**Free amino acids in blood plasma of vehicle-injected C57BL/6 mice**

Plasma was collected from C57BL/6 mice 12 weeks after a vehicle injection. They were the controls for a streptozotocin model of diabetes. Free amino acids were measured by gas chromatography–mass spectrometry after derivatization.

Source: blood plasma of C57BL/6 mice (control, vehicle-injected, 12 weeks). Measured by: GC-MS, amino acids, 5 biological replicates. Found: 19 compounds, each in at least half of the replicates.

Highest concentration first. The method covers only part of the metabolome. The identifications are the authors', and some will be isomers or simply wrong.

1. Alanine
2. Valine
3. Lysine
4. Glycine
5. Threonine
6. Leucine
7. Isoleucine
8. Proline
9. Tyrosine
10. Serine
11. Phenylalanine
12. Ornithine
13. Asparagine
14. Methionine
15. Tryptophan
16. Glutamic acid
17. Hydroxyproline  detected in 4 of 5
18. 2-Aminoisobutyric acid
19. Aspartic acid

Alanine, valine, lysine and glycine lead the list, as is typical for rodent plasma. Glutamine does not appear; it is often lost or converted to pyroglutamate during the derivatization used for gas chromatography, so its absence should not be read as low abundance.